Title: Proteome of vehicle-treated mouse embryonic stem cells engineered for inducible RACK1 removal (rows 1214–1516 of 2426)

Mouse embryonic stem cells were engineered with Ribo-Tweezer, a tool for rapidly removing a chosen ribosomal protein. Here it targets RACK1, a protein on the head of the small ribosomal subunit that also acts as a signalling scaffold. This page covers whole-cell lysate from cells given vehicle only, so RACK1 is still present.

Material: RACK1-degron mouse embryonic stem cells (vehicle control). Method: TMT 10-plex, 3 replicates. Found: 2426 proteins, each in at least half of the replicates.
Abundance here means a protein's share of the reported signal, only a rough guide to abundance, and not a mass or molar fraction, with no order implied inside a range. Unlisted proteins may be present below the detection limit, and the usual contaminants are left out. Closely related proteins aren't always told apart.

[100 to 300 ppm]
Complex I assembly factor ACAD9, mitochondrial (Acad9) [Q8JZN5]
Delta-aminolevulinic acid dehydratase (Alad) [P10518]
Aldehyde dehydrogenase family 16 member A1 (Aldh16a1) [Q571I9]
UDP-N-acetylglucosamine transferase subunit ALG13 (Alg13) [Q9D8C3]
Arfaptin-1 (Arfip1) [G5E8V9]
E3 ubiquitin-protein ligase ARIH1 (Arih1) [Q9Z1K5]
Damage-control phosphatase ARMT1 (Armt1) [A6H630]
Splicing regulator ARVCF (Arvcf) [P98203]
Activating signal cointegrator 1 complex subunit 3 (Ascc3) [E9PZJ8]
Carbonic anhydrase 2 (Ca2) [P00920]
Coiled-coil domain-containing protein 25 (Ccdc25) [Q78PG9]
Hsp90 co-chaperone Cdc37 (Cdc37) [Q61081]
Cyclin-dependent kinase 9 (Cdk9) [Q99J95]
Cysteine and histidine-rich domain-containing protein 1 (Chordc1) [Q9D1P4]
UMP-CMP kinase (Cmpk1) [Q9DBP5]
CCR4-NOT transcription complex subunit 10 (Cnot10) [Q8BH15]
Cullin-5 (Cul5) [Q9D5V5]
DAZ-associated protein 1 (Dazap1) [Q9JII5]
DDB1- and CUL4-associated factor 1 (Dcaf1) [Q80TR8]
RNA helicase (Ddx23) [D3Z0M9]
Probable ATP-dependent RNA helicase DDX27 (Ddx27) [Q921N6]
Probable ATP-dependent RNA helicase DDX47 (Ddx47) [Q9CWX9]
Endoribonuclease Dicer (Dicer1) [Q8R418]
Dihydrolipoyllysine-residue succinyltransferase component of 2-oxoglutarate dehydrogenase complex, mitochondrial (Dlst) [Q9D2G2]
DnaJ homolog subfamily C member 21 (Dnajc21) [E9Q8D0]
Cytoplasmic dynein 1 light intermediate chain 1 (Dync1li1) [Q8R1Q8]
Enoyl-CoA hydratase, mitochondrial (Echs1) [Q8BH95]
Enhancer of mRNA-decapping protein 3 (Edc3) [Q8K2D3]
Eukaryotic translation initiation factor 1 (Eif1/Eif1b) [P48024]
Eukaryotic translation initiation factor 4H (Eif4h) [Q9WUK2]
Eukaryotic translation initiation factor 6 (Eif6) [O55135]
Enhancer of rudimentary homolog (Erh) [P84089]
Exocyst complex component 4 (Exoc4) [O35382]
Peptidyl-prolyl cis-trans isomerase FKBP5 (Fkbp5) [Q64378]
GTPase-activating protein and VPS9 domain-containing protein 1 (Gapvd1) [Q6PAR5]
ARF GTPase-activating protein GIT1 (Git1/Git2) [Q68FF6]
Glutaminase kidney isoform, mitochondrial (Gls) [D3Z7P3]
Growth factor receptor-bound protein 10 (Grb10) [Q60760]
Growth factor receptor-bound protein 2 (Grb2) [Q60631]
Glutamate-rich WD repeat-containing protein 1 (Grwd1) [Q810D6]
Protein deacetylase HDAC6 (Hdac6) [Q9Z2V5]
Heterogeneous nuclear ribonucleoprotein H (Hnrnph1/Hnrnph2) [O35737]
Insulin-like growth factor 2 mRNA-binding protein 3 (Igf2bp3) [Q9CPN8]
Protein Red (Ik) [Q9Z1M8]
U3 small nucleolar ribonucleoprotein protein IMP3 (Imp3) [Q921Y2]
Phosphatidylinositol 3,4,5-trisphosphate 5-phosphatase 2 (Inppl1) [Q6P549]
Integrator complex subunit 4 (Ints4) [Q8CIM8]
Integrator complex subunit 9 (Ints9) [Q8K114]
Importin-4 (Ipo4) [Q8VI75]
Importin-9 (Ipo9) [Q91YE6]
Isochorismatase domain-containing protein 2A (Isoc2a) [P85094]
Kinesin-like protein KIF23 (Kif23) [E9Q5G3]
Laminin subunit alpha-5 (Lama5) [Q61001]
Protein ERGIC-53 (Lman1) [Q9D0F3]
Mitotic spindle assembly checkpoint protein MAD2A (Mad2l1) [Q9Z1B5]
Mitogen-activated protein kinase 14 (Mapk14) [P47811]
NADP-dependent malic enzyme (Me1) [P06801]
Protein MEMO1 (Memo1) [Q91VH6]
Large ribosomal subunit protein bL12m (Mrpl12) [Q9DB15]
RNA-binding protein Musashi homolog 2 (Msi2) [Q920Q6]
Metastasis-associated protein MTA1 (Mta1) [Q8K4B0]
Adenine DNA glycosylase (Mutyh) [Q99P21]
BOS complex subunit NCLN (Ncln) [Q8VCM8]
Protein NDRG1 (Ndrg1) [Q62433]
NADH dehydrogenase [ubiquinone] 1 alpha subcomplex subunit 10, mitochondrial (Ndufa10) [Q99LC3]
Ribosome biogenesis protein NOP53 (Nop53) [Q8BK35]
Nuclear receptor-binding protein (Nrbp1) [Q99J45]
Cytosolic purine 5'-nucleotidase (Nt5c2) [Q3V1L4]
5'-nucleotidase domain containing 2 (Nt5dc2) [A0A2I3BR81]
Nuclear pore complex protein Nup214 (Nup214) [Q80U93]
Nuclear pore complex protein Nup50 (Nup50) [Q9JIH2]
Poly(A) polymerase alpha (Papola/Papolb) [Q61183]
Pyruvate dehydrogenase E1 component subunit alpha, somatic form, mitochondrial (Pdha1) [P35486]
Peroxisomal membrane protein PEX14 (Pex14) [Q9R0A0]
Peptidyl-prolyl cis-trans isomerase NIMA-interacting 4 (Pin4) [Q9CWW6]
Phosphatidylserine decarboxylase proenzyme, mitochondrial (Pisd) [Q8BSF4]
Phosphatidylinositol transfer protein beta isoform (Pitpnb) [P53811]
NADPH--cytochrome P450 reductase (Por) [P37040]
Proline dehydrogenase 1, mitochondrial (Prodh) [Q9WU79]
Protein PRRC2C (Prrc2c) [Q3TLH4]
PSME3-interacting protein (Psme3ip1) [Q91WE2]
Ribonucleoprotein PTB-binding 1 (Raver1) [Q9CW46]
RNA-binding protein Ro60 (RO60) [O08848]
U3 small nucleolar RNA-interacting protein 2 (Rrp9) [Q91WM3]
Ribosome biogenesis regulatory protein homolog (Rrs1) [Q9CYH6]
Phosphatidylinositol-3-phosphatase SAC1 (Sacm1l) [Q9EP69]
U4/U6.U5 tri-snRNP-associated protein 1 (Sart1) [Q9Z315]
Protein transport protein Sec23B (Sec23b) [Q9D662]
SEC23-interacting protein (Sec23ip) [Q6NZC7]
Tricarboxylate transport protein, mitochondrial (Slc25a1) [Q8JZU2]
ADP/ATP translocase 1 (Slc25a4) [P48962]
SRA stem-loop-interacting RNA-binding protein, mitochondrial (Slirp) [Q9D8T7]
SWI/SNF-related matrix-associated actin-dependent regulator of chromatin subfamily A member 4 (Smarca4/Smarca2) [Q3TKT4]
Sorting nexin-5 (Snx5) [Q9D8U8]
Signal recognition particle subunit SRP68 (Srp68) [Q8BMA6]
Signal recognition particle subunit SRP72 (Srp72) [F8VQC1]
Tubulin-specific chaperone D (Tbcd) [Q8BYA0]
Methylcytosine dioxygenase TET2 (Tet2) [Q4JK59]
Mitochondrial import inner membrane translocase subunit TIM50 (Timm50) [Q9D880]
Triokinase/FMN cyclase (Tkfc) [Q8VC30]
Transducin-like enhancer protein 4 (Tle4/Tle3/Tle1/…) [Q62441]
Translation machinery-associated protein 16 (Tma16) [Q9CR02]
Trafficking protein particle complex subunit 11 (Trappc11) [B2RXC1]
Translin-associated protein X (Tsnax) [Q9QZE7]
Thioredoxin domain-containing protein 9 (Txndc9) [Q9CQ79]
S-adenosyl-L-methionine-dependent tRNA 4-demethylwyosine synthase TYW1 (Tyw1) [Q8BJM7]
Ubiquitin-like domain-containing CTD phosphatase 1 (Ublcp1) [Q8BGR9]
E3 ubiquitin-protein ligase UBR2 (Ubr2) [Q6WKZ8]
Vacuolar protein sorting-associated protein 29 (Vps29) [Q9QZ88]
Xaa-Pro aminopeptidase 1 (Xpnpep1) [Q6P1B1]
14-3-3 protein gamma (Ywhag) [P61982]
Zinc finger protein 462 (Znf462) [B1AWL2]
Centromere/kinetochore protein zw10 homolog (Zw10) [O54692]

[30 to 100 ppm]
L-aminoadipate-semialdehyde dehydrogenase-phosphopantetheinyl transferase (Aasdhppt) [Q9CQF6]
Fatty acid CoA ligase Acsl3 (Acsl3) [Q9CZW4]
Alpha-centractin (Actr1a) [P61164]
Acireductone dioxygenase (Adi1) [Q99JT9]
ADP-dependent glucokinase (Adpgk) [Q8VDL4]
Apoptosis-inducing factor 1, mitochondrial (Aifm1) [Q9Z0X1]
Adenylate kinase 4, mitochondrial (Ak4) [Q9WUR9]
A-kinase anchor protein 8 (Akap8) [Q9DBR0]
RNA demethylase ALKBH5 (Alkbh5) [Q3TSG4]
AMP deaminase 2 (Ampd2) [Q9DBT5]
Anaphase-promoting complex subunit 5 (Anapc5) [Q8BTZ4]
Aspartyl/asparaginyl beta-hydroxylase (Asph) [Q8BSY0]
V-type proton ATPase subunit F (Atp6v1f) [Q9D1K2]
BH3-interacting domain death agonist (Bid) [P70444]
Lys-63-specific deubiquitinase BRCC36 (Brcc3/Brcc3dc) [P46737]
F-actin-capping protein subunit beta (Capzb) [P47757]
CD2-associated protein (Cd2ap) [Q9JLQ0]
Cell division control protein 42 homolog (Cdc42) [P60766]
Cyclin-dependent kinase 7 (Cdk7) [Q03147]
Centrosomal protein of 72 kDa (Cep72) [Q9D3R3]
Centrin-3 (Cetn3) [O35648]
Charged multivesicular body protein 4b (Chmp4b) [Q9D8B3]
Charged multivesicular body protein 7 (Chmp7) [Q8R1T1]
Chloride intracellular channel protein 4 (Clic4) [Q9QYB1]
Dual specificity protein kinase CLK3 (Clk3) [O35492]
CCR4-NOT transcription complex subunit 9 (Cnot9) [Q9JKY0]
Protein cordon-bleu (Cobl) [Q5NBX1]
COP9 signalosome complex subunit 7a (Cops7a) [Q9CZ04]
Coronin-1C (Coro1c) [Q9WUM4]
Cleavage and polyadenylation specificity factor subunit 3 (Cpsf3) [Q9QXK7]
Cellular retinoic acid-binding protein 1 (Crabp1) [P62965]
Crk-like protein (Crkl) [P47941]
Cystatin-B (Cstb) [Q62426]
Cleavage stimulation factor subunit 2 (Cstf2) [Q8BIQ5]
Lysosomal protective protein (Ctsa) [P16675]
CXXC-type zinc finger protein 1 (Cxxc1) [Q9CWW7]
Cytochrome b5 (Cyb5a) [P56395]
NADH-cytochrome b5 reductase 1 (Cyb5r1) [Q9DB73]
CYFIP-related Rac1 interactor B (Cyrib) [Q921M7]
Small ribosomal subunit protein mS29 (Dap3) [Q9ER88]
dCTP pyrophosphatase 1 (Dctpp1) [Q9QY93]
Dihydrofolate reductase (Dhfr) [P00375]
Dihydroorotate dehydrogenase (quinone), mitochondrial (Dhodh) [O35435]
2-oxoadipate dehydrogenase complex component E1 (Dhtkd1) [A2ATU0]
Dihydrolipoyllysine-residue acetyltransferase component of pyruvate dehydrogenase complex, mitochondrial (Dlat) [Q8BMF4]
DNA replication ATP-dependent helicase/nuclease DNA2 (Dna2) [Q6ZQJ5]
Aspartyl aminopeptidase (Dnpep) [Q9Z2W0]
Eukaryotic translation initiation factor 3 subunit J-A (Eif3j1/Eif3j2) [Q3UGC7]
ER membrane protein complex subunit 1 (Emc1) [Q8C7X2]
Emerin (Emd) [O08579]
ELKS/Rab6-interacting/CAST family member 1 (Erc1) [Q99MI1]
Endoplasmic reticulum resident protein 29 (Erp29) [P57759]
RNA-binding protein EWS (Ewsr1) [Q61545]
Exocyst complex component 2 (Exoc2) [Q9D4H1]
Exosome complex component 10 (Exosc10) [P56960]
Exosome complex component RRP41 (Exosc4) [Q921I9]
Fatty acid-binding protein, heart (Fabp3) [P11404]
FAS-associated factor 2 (Faf2) [Q3TDN2]
Protein FAM162A (Fam162a) [Q9D6U8]
F-box only protein 15 (Fbxo15) [Q9QZN0]
FHF complex subunit HOOK interacting protein 2A (Fhip2a) [Q8CDM8]
Fragile X messenger ribonucleoprotein 1 (Fmr1) [P35922]
Galactokinase (Galk1) [Q9R0N0]
non-specific serine/threonine protein kinase (Gm4567) [Q3UTA8]
G-rich sequence factor 1 (Grsf1) [Q8C5Q4]
Glutathione reductase, mitochondrial (Gsr) [P47791]
General transcription factor IIF subunit 1 (Gtf2f1) [Q3THK3]
Trifunctional enzyme subunit alpha, mitochondrial (Hadha) [Q8BMS1]
3-hydroxyisobutyryl-CoA hydrolase, mitochondrial (Hibch) [Q8QZS1]
Heme oxygenase 2 (Hmox2) [O70252]
Heterogeneous nuclear ribonucleoprotein D-like (Hnrnpdl) [Q9Z130]
Heterogeneous nuclear ribonucleoprotein L-like (Hnrnpll) [Q921F4]
Heat shock 70 kDa protein 1-like (Hspa1l) [P16627]
Isocitrate dehydrogenase [NAD] subunit gamma 1, mitochondrial (Idh3g) [P70404]
Scaffold protein ILK (Ilk) [O55222]
Alpha-internexin (Ina) [P46660]
Protein IWS1 homolog (Iws1) [Q8C1D8]
Probable JmjC domain-containing histone demethylation protein 2C (Jmjd1c) [Q69ZK6]
Jupiter microtubule associated homolog 2 (Jpt2) [Q6PGH2]
KIF-binding protein (Kifbp) [Q6ZPU9]
Importin subunit alpha-5 (Kpna1) [Q60960]
Laminin subunit beta-1 (Lamb1) [P02469]
Ribosomal biogenesis protein LAS1L (Las1l) [A2BE28]
Alpha-2-macroglobulin receptor-associated protein (Lrpap1) [P55302]
Large subunit GTPase 1 homolog (Lsg1) [Q3UM18]
U6 snRNA-associated Sm-like protein LSm5 (Lsm5) [P62322]
Luc7-like protein 3 (Luc7l3) [Q5SUF2]
Acyl-protein thioesterase 2 (Lypla2) [Q9WTL7]
Dual specificity mitogen-activated protein kinase kinase 2 (Map2k2) [Q63932]
Methyl-CpG-binding domain protein 3 (Mbd3) [Q9Z2D8]
Methionine aminopeptidase 1 (Metap1) [Q8BP48]
tRNA (guanine-N(7)-)-methyltransferase (Mettl1) [Q9Z120]
RNA N(6)-adenosine-methyltransferase METTL16 (Mettl16) [Q9CQG2]
N(6)-adenosine-methyltransferase catalytic subunit METTL3 (Mettl3) [Q8C3P7]
Major facilitator superfamily domain-containing protein 10 (Mfsd10) [Q9D2V8]
Protein MIX23 (Mix23) [Q8R3Q6]
Malectin (Mlec) [Q6ZQI3]
MORF4 family-associated protein 1 (Mrfap1) [Q9CQL7]
Large ribosomal subunit protein bL27m (Mrpl27) [Q99N92]
Large ribosomal subunit protein bL28m (Mrpl28) [Q9D1B9]
Small ribosomal subunit protein uS17m (Mrps17) [Q9CQE3]
Small ribosomal subunit protein mS34 (Mrps34) [Q9JIK9]
Small ribosomal subunit protein uS7m (Mrps7) [Q80X85]
S-methyl-5'-thioadenosine phosphorylase (Mtap) [Q9CQ65]
Myosin-10 (Myh10) [Q61879]
N-alpha-acetyltransferase 10 (Naa10) [Q9QY36]
NAD kinase 2, mitochondrial (Nadk2) [Q8C5H8]
Nck-associated protein 1 (Nckap1) [P28660]
NADH dehydrogenase [ubiquinone] 1 alpha subcomplex subunit 13 (Ndufa13) [Q9ERS2]
Protein Niban 2 (Niban2) [Q8R1F1]
28S rRNA (cytosine-C(5))-methyltransferase (Nsun5) [Q8K4F6]
Nucleobindin-1 (Nucb1) [Q02819]
ADP-ribose pyrophosphatase, mitochondrial (Nudt9) [Q8BVU5]
Nuclear RNA export factor 1 (Nxf1) [Q99JX7]
Origin recognition complex subunit 5 (Orc5) [Q9WUV0]
Protein PALS2 (Pals2) [Q9JLB0]
Parkinson disease protein 7 homolog (Park7) [Q99LX0]
PCI domain-containing protein 2 (Pcid2) [Q8BFV2]
Pericentriolar material 1 protein (Pcm1) [Q9R0L6]
[Pyruvate dehydrogenase (acetyl-transferring)] kinase isozyme 1, mitochondrial (Pdk1) [Q8BFP9]
Phosphopentomutase (Pgm2) [Q7TSV4]
Glycerol-3-phosphate phosphatase (Pgp) [Q8CHP8]
Phosphorylated adapter RNA export protein (Phax) [Q9JJT9]
Peptidyl-prolyl cis-trans isomerase NIMA-interacting 1 (Pin1) [Q9QUR7]
DNA polymerase delta subunit 3 (Pold3) [Q9EQ28]
DNA-directed RNA polymerase I subunit RPA1 (Polr1a) [O35134]
Protein phosphatase 1G (Ppm1g) [Q61074]
Serine/threonine-protein phosphatase 2A 65 kDa regulatory subunit A beta isoform (Ppp2r1b) [Q7TNP2]
Serine/threonine-protein phosphatase 2A 56 kDa regulatory subunit gamma isoform (Ppp2r5c) [Q60996]
Serine/threonine-protein phosphatase 4 regulatory subunit 3A (Ppp4r3a) [Q6P2K6]
cAMP-dependent protein kinase type II-alpha regulatory subunit (Prkar2a) [P12367]
26S proteasome non-ATPase regulatory subunit 8 (Psmd8) [Q9CX56]
Polypyrimidine tract-binding protein 2 (Ptbp2) [Q91Z31]
Prothymosin alpha (Ptma) [P26350]
Dihydropteridine reductase (Qdpr) [Q8BVI4]
Ras-related protein Rab-10 (Rab10/Rab8a/Rab8b/…) [P61027]
UV excision repair protein RAD23 homolog B (Rad23b) [P54728]
Probable arginine--tRNA ligase, mitochondrial (Rars2) [Q3U186]
RNA-binding protein 26 (Rbm26) [Q6NZN0]
Recombining binding protein suppressor of hairless (Rbpj) [P31266]
GTP-binding protein Rheb (Rheb) [Q921J2]
Telomere-associated protein RIF1 (Rif1) [Q6PR54]
Ribonuclease H2 subunit A (Rnaseh2a) [Q9CWY8]
mRNA cap guanine-N(7) methyltransferase (Rnmt) [Q9D0L8]
Replication protein A 14 kDa subunit (Rpa3) [Q9CQ71]
RNA polymerase II-associated protein 1 (Rpap1) [Q80TE0]
RNA polymerase II-associated protein 3 (Rpap3) [Q9D706]
Small ribosomal subunit protein eS12 (Rps12) [P63323]
40S ribosomal protein S4 (Rps4l) [Q3V1Z5]
Small ribosomal subunit protein uS7 (Rps5) [P97461]
Protein transport protein Sec23A (Sec23a) [Q01405]
Splicing factor 3B subunit 4 (Sf3b4) [Q8QZY9]
Superkiller complex protein 8 (Skic8) [Q9ERF3]
SWI/SNF-related matrix-associated actin-dependent regulator of chromatin subfamily E member 1 (Smarce1) [O54941]
Structural maintenance of chromosomes flexible hinge domain-containing protein 1 (Smchd1) [Q6P5D8]
Telomerase-binding protein EST1A (Smg6) [P61406]
NHP2-like protein 1 (Snu13) [Q9D0T1]
SPRY domain-containing protein 4 (Spryd4) [Q91WK1]
Serum response factor-binding protein 1 (Srfbp1) [Q9CZ91]
Serine/arginine-rich splicing factor 10 (Srsf10) [Q9R0U0]
Serine/arginine-rich splicing factor 3 (Srsf3) [P84104]
FACT complex subunit SSRP1 (Ssrp1) [Q08943]
Activated RNA polymerase II transcriptional coactivator p15 (Sub1) [P11031]
Inactive C-alpha-formylglycine-generating enzyme 2 (Sumf2) [Q8BPG6]
FACT complex subunit SPT16 (Supt16h) [Q920B9]
Transcription elongation factor SPT5 (Supt5h) [O55201]
Transforming acidic coiled-coil-containing protein 3 (Tacc3) [Q9JJ11]
Threonine--tRNA ligase, mitochondrial (Tars2) [Q3UQ84]
THO complex subunit 5 homolog (Thoc5) [Q8BKT7]
Transmembrane protein 214 (Tmem214) [Q8BM55]
Tumor protein D52 (Tpd52) [Q62393]
Multifunctional methyltransferase subunit TRM112-like protein (Trmt112) [Q9DCG9]
tRNA (adenine(58)-N(1))-methyltransferase catalytic subunit TRMT61A (Trmt61a) [Q80XC2]
tRNA-splicing endonuclease subunit Sen34 (Tsen34) [Q8BMZ5]
Tetratricopeptide repeat protein 39B (Ttc39b) [Q8BYY4]
Transcription termination factor 2 (Ttf2) [Q5NC05]
Tubulin alpha-3 chain (Tuba3a) [P05214]
Gamma-taxilin (Txlng) [Q8BHN1]
Thymidylate synthase (Tyms) [P07607]
Splicing factor U2AF 35 kDa subunit (U2af1/U2af1l4) [Q9D883]
UDP-N-acetylhexosamine pyrophosphorylase-like protein 1 (Uap1l1) [Q3TW96]
E3 ubiquitin-protein ligase UBR5 (Ubr5) [Q80TP3]
Nucleolar pre-ribosomal-associated protein 1 (Urb1) [Q571H0]
URB2 ribosome biogenesis 2 homolog (S. cerevisiae) (Urb2) [E9Q7L1]
Ubiquitin carboxyl-terminal hydrolase 19 (Usp19) [Q3UJD6]
Vacuolar protein sorting-associated protein 33B (Vps33b) [P59016]
WD repeat-containing protein 43 (Wdr43) [Q6ZQL4]
Exportin-4 (Xpo4) [Q9ESJ0]
Zinc finger CCCH domain-containing protein 15 (Zc3h15) [Q3TIV5]
Zinc-regulated GTPase metalloprotein activator 1 (Zng1) [Q8VEH6]